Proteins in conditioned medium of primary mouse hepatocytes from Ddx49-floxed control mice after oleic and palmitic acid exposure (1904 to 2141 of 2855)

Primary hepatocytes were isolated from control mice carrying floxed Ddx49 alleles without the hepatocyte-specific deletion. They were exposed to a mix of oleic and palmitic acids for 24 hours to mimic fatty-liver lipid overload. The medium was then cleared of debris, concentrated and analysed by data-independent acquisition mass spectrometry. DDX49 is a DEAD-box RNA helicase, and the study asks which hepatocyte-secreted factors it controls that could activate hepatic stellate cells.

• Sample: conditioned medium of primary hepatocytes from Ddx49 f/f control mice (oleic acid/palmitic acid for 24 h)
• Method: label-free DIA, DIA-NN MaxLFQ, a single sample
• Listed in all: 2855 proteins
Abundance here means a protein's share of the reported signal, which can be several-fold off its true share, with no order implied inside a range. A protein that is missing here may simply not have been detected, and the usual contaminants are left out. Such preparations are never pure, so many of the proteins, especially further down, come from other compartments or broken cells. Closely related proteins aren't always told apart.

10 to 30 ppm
gene	name	annotated_in
Abcc12	ATP-binding cassette sub-family C member 12	endoplasmic reticulum
Afmid	Kynurenine formamidase	cytoplasm and cytosol
Akap12	A-kinase anchor protein 12	cytoplasm and cytoskeleton
Arfgap2	ADP-ribosylation factor GTPase-activating protein 2	cytoplasm and Golgi
Cab39	Calcium-binding protein 39	cytoplasm
Cast	Calpastatin	
Cdc42	Cell division control protein 42 homolog	cell membrane and midbody
Cdca3	Cell division cycle-associated protein 3	cytoplasm and cytosol
Chd5/Chd4	Chromodomain-helicase-DNA-binding protein 5	nucleus and chromosome
Chid1	Chitinase domain-containing protein 1	secreted and lysosome
Cit	Citron Rho-interacting kinase	cytoplasm
Clns1a	Methylosome subunit pICln	cytoplasm and cytosol
Cmah	Cytidine monophosphate-N-acetylneuraminic acid hydroxylase	cytoplasm and endoplasmic reticulum
Coasy	Bifunctional coenzyme A synthase	cytoplasm and mitochondrion
Cpt2	Carnitine O-palmitoyltransferase 2, mitochondrial	mitochondrion
Crim1	Cysteine-rich motor neuron 1 protein	membrane
Cyp2a4/Cyp2a5	Cytochrome P450 2A4	endoplasmic reticulum and microsome membrane
Daam2	Disheveled-associated activator of morphogenesis 2	
Dbt	Lipoamide acyltransferase component of branched-chain alpha-keto acid dehydrogenase complex, mitochondrial	mitochondrion
Ddx42	ATP-dependent RNA helicase DDX42	cytoplasm and nucleus
Dnajb1	DnaJ homolog subfamily B member 1	cytoplasm and nucleus
Dnajc19	Mitochondrial import inner membrane translocase subunit TIM14	mitochondrion
Dr1	Protein Dr1	nucleus
Dync1i2	Cytoplasmic dynein 1 intermediate chain 2	cytoplasm and cytoskeleton
Eif2b5	Translation initiation factor eIF2B subunit epsilon	cytoplasm and cytosol
Erc2/Erc1	ERC protein 2	cytoplasm and synapse
Fam91a1	Protein FAM91A1	Golgi and cytoplasmic vesicle
Fam98b	Protein FAM98B	nucleus and cytoplasm
Fbn1	Fibrillin-1	secreted and extracellular space
Fchsd1	F-BAR and double SH3 domains protein 1	cytoplasm and perikaryon
Fmo1	Flavin-containing monooxygenase 1	endoplasmic reticulum
Gale	UDP-glucose 4-epimerase	
Gart	Trifunctional purine biosynthetic protein adenosine-3	
Gps1	COP9 signalosome complex subunit 1	cytoplasm and nucleus
Hdhd2	Haloacid dehalogenase-like hydrolase domain-containing protein 2	
Hgs	Hepatocyte growth factor-regulated tyrosine kinase substrate	cytoplasm and early endosome membrane
Hsd17b13	17-beta-hydroxysteroid dehydrogenase 13	lipid droplet and endoplasmic reticulum
Hsd3b2	3 beta-hydroxysteroid dehydrogenase/Delta 5-->4-isomerase type 2	endoplasmic reticulum and mitochondrion
Hspa4l	Heat shock 70 kDa protein 4L	cytoplasm and nucleus
Hypk	Huntingtin-interacting protein K	nucleus and cytoplasm
Idh2	Isocitrate dehydrogenase [NADP], mitochondrial	mitochondrion
Ifi35	Interferon-induced 35 kDa protein homolog	cytoplasm and nucleus
Il6ra	Interleukin-6 receptor subunit alpha	cell membrane and secreted
Iscu	Iron-sulfur cluster assembly enzyme ISCU	mitochondrion
Jakmip3	Janus kinase and microtubule-interacting protein 3	Golgi
Jmjd8	JmjC domain-containing protein 8	endoplasmic reticulum and cytoplasm
Jpt2	Jupiter microtubule associated homolog 2	cytoplasm and nucleus
Kif16b	Kinesin-like protein KIF16B	cytoplasm and cytoskeleton
Kpna6	Importin subunit alpha-7	cytoplasm
Lemd2	LEM domain-containing protein 2	nucleus and cytoplasm
Leng1	Leukocyte receptor cluster member 1 homolog	
Mapk14	Mitogen-activated protein kinase 14	cytoplasm and nucleus
Mlycd	Malonyl-CoA decarboxylase, mitochondrial	cytoplasm and mitochondrion
Mmab	Corrinoid adenosyltransferase MMAB	mitochondrion
Mrto4	mRNA turnover protein 4 homolog	nucleus and nucleolus
Myo9a	Unconventional myosin-IXa	membrane and cytoplasm
Ndrg1	Protein NDRG1	cytoplasm and cytosol
Ndufs2	NADH dehydrogenase [ubiquinone] iron-sulfur protein 2, mitochondrial	mitochondrion
Nectin2	Nectin-2	cell membrane
Nrg1	Pro-neuregulin-1, membrane-bound isoform	cell membrane and secreted
Nutf2	Nuclear transport factor 2	cytoplasm and cytosol
Osgep	tRNA N6-adenosine threonylcarbamoyltransferase	cytoplasm and nucleus
Pcyt1a	Choline-phosphate cytidylyltransferase A	cytoplasm and cytosol
Per2	Period circadian protein homolog 2	nucleus and cytoplasm
Pex39	Peroxisomal biogenesis factor 39	peroxisome
Plin3	Perilipin-3	lipid droplet and endosome membrane
Plrg1	Pleiotropic regulator 1	nucleus
Polr2a	DNA-directed RNA polymerase II subunit RPB1	nucleus and cytoplasm
Ppp2r2a	Serine/threonine-protein phosphatase 2A 55 kDa regulatory subunit B alpha isoform	
Pqbp1	Polyglutamine-binding protein 1	nucleus and cytoplasmic granule
Prrc1	Protein PRRC1	Golgi and cytoplasm
Psme3	Proteasome activator complex subunit 3	nucleus and cytoplasm
Rab5a	Ras-related protein Rab-5A	cell membrane and early endosome membrane
Rabggta	Geranylgeranyl transferase type-2 subunit alpha	
Rbm39	RNA-binding protein 39	nucleus
RO60	RNA-binding protein Ro60	cytoplasm
Rpap3	RNA polymerase II-associated protein 3	
Scarb2	Lysosome membrane protein 2	lysosome
Sdcbp	Syntenin-1	cell junction and focal adhesion
Sec61b	Protein transport protein Sec61 subunit beta	endoplasmic reticulum
Septin2	Septin-2	cytoplasm and cytoskeleton
Sf1	Splicing factor 1	nucleus
Sh3bgrl3	SH3 domain-binding glutamic acid-rich-like protein 3	cytoplasm and cytosol
Slc2a2	Solute carrier family 2, facilitated glucose transporter member 2	cell membrane
Smarca1	SWI/SNF-related matrix-associated actin-dependent regulator of chromatin subfamily A member 1	nucleus
Smarcc1/Smarcc2	SWI/SNF complex subunit SMARCC1	nucleus and cytoplasm
Smc3	Structural maintenance of chromosomes protein 3	nucleus and chromosome
Smyd5	Protein-lysine N-trimethyltransferase SMYD5	cytoplasm
Snx9	Sorting nexin-9	cytoplasmic vesicle membrane and cell membrane
Sqstm1	Sequestosome-1	cytoplasmic vesicle and autophagosome
Srpra	Signal recognition particle receptor subunit alpha	endoplasmic reticulum
Tcof1	Treacle protein	nucleus and nucleolus
Tnfrsf1a	Tumor necrosis factor receptor superfamily member 1A	cell membrane and Golgi
Tsnax	Translin-associated protein X	cytoplasm and perinuclear region
Ttc39c	Tetratricopeptide repeat protein 39C	
Ubap2	Ubiquitin-associated protein 2	nucleus and chromosome
Utp20	Small subunit processome component 20 homolog	nucleus and nucleolus
Zc3h15	Zinc finger CCCH domain-containing protein 15	cytoplasm and nucleus
Zfhx3	Zinc finger homeobox protein 3	nucleus and cytoplasm
Zfp28	Zinc finger protein 28	nucleus
Zpr1	Zinc finger protein ZPR1	nucleus and cytoplasm

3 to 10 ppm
gene	name	annotated_in
A1cf	APOBEC1 complementation factor	nucleus and endoplasmic reticulum
Abcb5	ATP-binding cassette sub-family B member 5	cell membrane
Agtpbp1	Cytosolic carboxypeptidase 1	cytoplasm and cytosol
Akap13	A-kinase anchor protein 13	cytoplasm and cytosol
Aldh1b1	Aldehyde dehydrogenase X, mitochondrial	mitochondrion
Angptl8	Angiopoietin-like protein 8	secreted
Arl3	ADP-ribosylation factor-like protein 3	Golgi and cytoplasm
Arsa	Arylsulfatase A	endoplasmic reticulum and lysosome
Asns	Asparagine synthetase [glutamine-hydrolyzing]	
Atg3	Ubiquitin-like-conjugating enzyme ATG3	cytoplasm
Baz1b	Tyrosine-protein kinase BAZ1B	nucleus
Capza1	F-actin-capping protein subunit alpha-1	cytoplasm and cytoskeleton
Cbx3	Chromobox protein homolog 3	nucleus
Ccdc6	Coiled-coil domain-containing protein 6	cytoplasm and cytoskeleton
Cdh13	Cadherin-13	cell membrane and cytoplasm
Cdh17	Cadherin-17	cell membrane
Cdk6	Cyclin-dependent kinase 6	cytoplasm and nucleus
Chchd5	Coiled-coil-helix-coiled-coil-helix domain-containing protein 5	mitochondrion
Clasp2	CLIP-associating protein 2	cytoplasm and cytoskeleton
Clmn	Calmin	membrane and cytoplasm
Clpp	ATP-dependent Clp protease proteolytic subunit, mitochondrial	mitochondrion
Cops7a	COP9 signalosome complex subunit 7a	cytoplasm and nucleus
Crip2	Cysteine-rich protein 2	
Csnk1g3	Casein kinase I isoform gamma-3	cytoplasm
Csnk2a1	Casein kinase II subunit alpha	nucleus
Csrp1	Cysteine and glycine-rich protein 1	nucleus
Ctc1	CST complex subunit CTC1	nucleus and chromosome
Ctnnb1	Catenin beta-1	cytoplasm and nucleus
Cul3	Cullin-3	nucleus and Golgi
Cxadr	Coxsackievirus and adenovirus receptor homolog	cell membrane and basolateral cell membrane
Cyp27a1	Sterol 26-hydroxylase, mitochondrial	mitochondrion
Dcaf8	DDB1- and CUL4-associated factor 8	nucleus and cytoplasm
Dis3l2	DIS3-like exonuclease 2	cytoplasm and p-body
Dnase2	Deoxyribonuclease-2-alpha	lysosome
Dut	Deoxyuridine 5'-triphosphate nucleotidohydrolase	nucleus
Dynlrb1	Dynein light chain roadblock-type 1	cytoplasm and cytoskeleton
Eef1e1	Eukaryotic translation elongation factor 1 epsilon-1	cytoplasm and nucleus
Ehd1	EH domain-containing protein 1	recycling endosome membrane and early endosome membrane
Eif4e	Eukaryotic translation initiation factor 4E	cytoplasm and p-body
Elac2	Zinc phosphodiesterase ELAC protein 2	mitochondrion and nucleus
Eloa	Elongin-A	nucleus
Enc1	Ectoderm-neural cortex protein 1	nucleus and cytoplasm
Ext2	Exostosin-2	Golgi and endoplasmic reticulum
Ezr	Ezrin	apical cell membrane and cell projection
Fas	Tumor necrosis factor receptor superfamily member 6	cell membrane and membrane raft
Get3	ATPase GET3	cytoplasm and endoplasmic reticulum
Glyctk	Glycerate kinase	cytoplasm
Gm4952	Glycine N-acyltransferase-like protein	mitochondrion
Gnb2	Guanine nucleotide-binding protein G(I)/G(S)/G(T) subunit beta-2	cytoplasm and perinuclear region
Golm1	Golgi membrane protein 1	Golgi
Grin2d	Glutamate receptor ionotropic, NMDA 2D	cell membrane and postsynaptic cell membrane
H2-T23	H-2 class I histocompatibility antigen, D-37 alpha chain	membrane
Habp4	Intracellular hyaluronan-binding protein 4	nucleus and cytoplasm
Hnrnpdl	Heterogeneous nuclear ribonucleoprotein D-like	nucleus and cytoplasm
Hnrnpll	Heterogeneous nuclear ribonucleoprotein L-like	
Hspb1	Heat shock protein beta-1	cytoplasm and nucleus
Hspg2	Basement membrane-specific heparan sulfate proteoglycan core protein	secreted and extracellular space
Iars2	Isoleucine--tRNA ligase, mitochondrial	mitochondrion
Iigp1	Interferon-inducible GTPase 1	cytoplasm and nucleus
Inpp1	Inositol polyphosphate 1-phosphatase	
Ints4	Integrator complex subunit 4	nucleus and cytoplasm
Isg15	Ubiquitin-like protein ISG15	cytoplasm and secreted
Itgb1	Integrin beta-1	cell membrane and cell projection
Itih5	Inter-alpha-trypsin inhibitor heavy chain H5	secreted
Itprid2	Protein ITPRID2	cytoplasm
Kcnj10	ATP-sensitive inward rectifier potassium channel 10	membrane and basolateral cell membrane
Leo1	RNA polymerase-associated protein LEO1	nucleus
Lnpk	Endoplasmic reticulum junction formation protein lunapark	endoplasmic reticulum
Lonp2	Lon protease homolog 2, peroxisomal	peroxisome
Lzic	Protein LZIC	
Mapre1	Microtubule-associated protein RP/EB family member 1	cytoplasm and cytoskeleton
Mat2a	S-adenosylmethionine synthase isoform type-2	
Mcfd2	Multiple coagulation factor deficiency protein 2 homolog	endoplasmic reticulum and Golgi
Mcm3	DNA replication licensing factor MCM3	nucleus and chromosome
Mme	Neprilysin	cell membrane
Musk	Muscle, skeletal receptor tyrosine-protein kinase	postsynaptic cell membrane
Mvd	Diphosphomevalonate decarboxylase	cytoplasm
Nae1	NEDD8-activating enzyme E1 regulatory subunit	cell membrane
Nat8f1	N-acetyltransferase 8F1	membrane
Ndst1	Bifunctional heparan sulfate N-deacetylase/N-sulfotransferase 1	Golgi
Ndufa12	NADH dehydrogenase [ubiquinone] 1 alpha subcomplex subunit 12	mitochondrion
Ndufs8	NADH dehydrogenase [ubiquinone] iron-sulfur protein 8, mitochondrial	mitochondrion
Nhsl1	NHS-like protein 1	
Nin	Ninein	cytoplasm and cytoskeleton
Nt5e	5'-nucleotidase	cell membrane
Nudt21	Cleavage and polyadenylation specificity factor subunit 5	nucleus and cytoplasm
Ophn1	Oligophrenin-1	postsynapse and presynapse
Ostf1	Osteoclast-stimulating factor 1	cytoplasm
Pafah1b3	Platelet-activating factor acetylhydrolase IB subunit alpha1	cytoplasm
Pak2	Serine/threonine-protein kinase PAK 2	cytoplasm and nucleus
Pard3	Partitioning defective 3 homolog	cytoplasm and endomembrane system
Pggt1b	Geranylgeranyl transferase type-1 subunit beta	
Pla2g4c	Cytosolic phospholipase A2 gamma	nucleus and nucleoplasm
Plat	Tissue-type plasminogen activator	secreted and extracellular space
Plekhh1	Pleckstrin homology domain-containing family H member 1	
Plin2	Perilipin-2	membrane and lipid droplet
Plod3	Multifunctional procollagen lysine hydroxylase and glycosyltransferase LH3	rough endoplasmic reticulum and endoplasmic reticulum
Polr2b	DNA-directed RNA polymerase II subunit RPB2	nucleus
Ppp1r12a	Protein phosphatase 1 regulatory subunit 12A	cytoplasm and cytoskeleton
Ppp3ca	Protein phosphatase 3 catalytic subunit alpha	cytoplasm and cell membrane
Ppp4r2	Serine/threonine-protein phosphatase 4 regulatory subunit 2	cytoplasm and cytoskeleton
Ppp6r3	Serine/threonine-protein phosphatase 6 regulatory subunit 3	cytoplasm and nucleus
Prkar1a	cAMP-dependent protein kinase type I-alpha regulatory subunit	cell membrane
Prmt1	Protein arginine N-methyltransferase 1	nucleus and nucleoplasm
Ptgr3	Prostaglandin reductase-3	peroxisome
Rasl2-9	GTP-binding nuclear protein Ran, testis-specific isoform	nucleus
Rbm3	RNA-binding protein 3	nucleus and cytoplasm
Rex1bd	Required for excision 1-B domain-containing protein	
Rpl38	Large ribosomal subunit protein eL38	cytoplasm
Rrm1	Ribonucleoside-diphosphate reductase large subunit	cytoplasm
Safb2	Scaffold attachment factor B2	cytoplasm and nucleus
Sec24a	Protein transport protein Sec24A	cytoplasmic vesicle and copii-coated vesicle membrane
Sema3b	Semaphorin-3B	secreted
Sh3bgrl2	SH3 domain-binding glutamic acid-rich-like protein 2	nucleus
Sh3pxd2b	SH3 and PX domain-containing protein 2B	cytoplasm and cell projection
Slc34a1	Sodium-dependent phosphate transport protein 2A	apical cell membrane and cell membrane
Smarca2	SWI/SNF-related matrix-associated actin-dependent regulator of chromatin subfamily A member 2	nucleus
Smarca5	SWI/SNF-related matrix-associated actin-dependent regulator of chromatin subfamily A member 5	nucleus and chromosome
Sms	Spermine synthase	
Stard5	StAR-related lipid transfer protein 5	
Stmn1	Stathmin	cytoplasm and cytoskeleton
Stt3a	Dolichyl-diphosphooligosaccharide--protein glycosyltransferase subunit STT3A	endoplasmic reticulum
Sycp1	Synaptonemal complex protein 1	nucleus and chromosome
Sympk	Symplekin	cytoplasm and cytoskeleton
Taf4b	Transcription initiation factor TFIID subunit 4B	nucleus and cytoplasm
Tgoln1	Trans-Golgi network integral membrane protein 1	cell membrane and Golgi
Tmem205	Transmembrane protein 205	membrane
Tmt1b	Thiol S-methyltransferase TMT1B	endoplasmic reticulum and lipid droplet
Tomm70	Mitochondrial import receptor subunit TOM70	mitochondrion
Ube2g1	Ubiquitin-conjugating enzyme E2 G1	
Ugt1a6	UDP-glucuronosyltransferase 1A6	microsome and endoplasmic reticulum
Usp4	Ubiquitin carboxyl-terminal hydrolase 4	cytoplasm and nucleus
Vps28	Vacuolar protein sorting-associated protein 28 homolog	cell membrane and late endosome membrane
Wasf2	Actin-binding protein WASF2	cytoplasm and cytoskeleton
Washc2	WASH complex subunit 2	early endosome membrane and cell membrane
Xpo1	Exportin-1	cytoplasm and nucleus
Yeats2	YEATS domain-containing protein 2	nucleus